CTHT_0069850 Proteasome subunit alpha type, Chaetomium thermophilum

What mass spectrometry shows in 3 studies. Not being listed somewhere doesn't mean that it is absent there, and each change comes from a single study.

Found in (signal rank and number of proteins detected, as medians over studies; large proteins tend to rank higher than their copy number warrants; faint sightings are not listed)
cultured cells	#360 of 5000 (1 study)
mycelium	#520 of 3700 (1 study)

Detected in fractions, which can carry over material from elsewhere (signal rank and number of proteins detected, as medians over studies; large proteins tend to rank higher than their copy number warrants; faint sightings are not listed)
cultured cells, high-molecular-weight SEC fractions	#130 of 3000 (1 study)